**Homo sapiens CLEC3A (C-type lectin domain family 3 member A)**

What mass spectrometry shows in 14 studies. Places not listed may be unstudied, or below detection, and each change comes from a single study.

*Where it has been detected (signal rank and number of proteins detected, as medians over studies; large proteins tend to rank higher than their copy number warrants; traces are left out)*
  outer annulus fibrosus  rank 34 of 1500 (1 study)
  inner annulus fibrosus  rank 29 of 970 (1 study)
  NP/inner annulus fibrosus  rank 30 of 990 (1 study)
  nucleus pulposus  rank 30 of 830 (1 study)
  articular cartilage  rank 55 of 630 (3 studies, 50 to 130)
  intervertebral disc  rank 120 of 1400 (1 study)
  annulus fibrosus  rank 48 of 100 (1 study)
  articular cartilage deep zone  rank 58 of 99 (1 study)
  articular cartilage middle zone  rank 75 of 110 (1 study)
  cartilage  rank 230 of 620 (1 study)
  intervertebral disc (Homo sapiens with Mycobacterium tuberculosis)  rank 770 of 1400 (1 study)
  articular chondrocytes  rank 3500 of 7200 (1 study)
  HT-29 cells  rank 4200 of 9400 (2 studies, 2700 to 5700)
  breast tumor  rank 4700 of 6700 (1 study)

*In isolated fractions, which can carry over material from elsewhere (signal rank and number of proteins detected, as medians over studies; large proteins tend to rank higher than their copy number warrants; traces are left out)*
  LoVo cells, culture medium  rank 27 of 2100 (1 study)
  articular cartilage explants, culture medium  rank 64 of 460 (1 study)
  LoVo cells, extracellular vesicles  rank 160 of 2000 (1 study)
  HT-29 cells, culture medium  rank 260 of 2200 (1 study)
  HT-29 cells, extracellular vesicles  rank 580 of 2300 (1 study)

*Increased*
  triple-negative breast tumor vs matched adjacent non-tumor tissue — surgically resected breast tissue from patients with triple-negative breast cancer — 6.5x (n=9)